**sucC – ADP-forming succinate--CoA ligase subunit beta in Vibrio parahaemolyticus**

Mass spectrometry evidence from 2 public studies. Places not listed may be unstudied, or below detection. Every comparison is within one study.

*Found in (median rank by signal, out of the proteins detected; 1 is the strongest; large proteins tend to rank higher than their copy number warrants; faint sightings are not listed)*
- cultured cells: rank 110 of 2200 (1 study)
- biofilm: rank 320 of 1600 (1 study)

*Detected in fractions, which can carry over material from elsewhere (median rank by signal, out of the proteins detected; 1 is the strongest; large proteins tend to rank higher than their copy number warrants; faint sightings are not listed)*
- cultured cells, culture medium: rank 110 of 790 (1 study)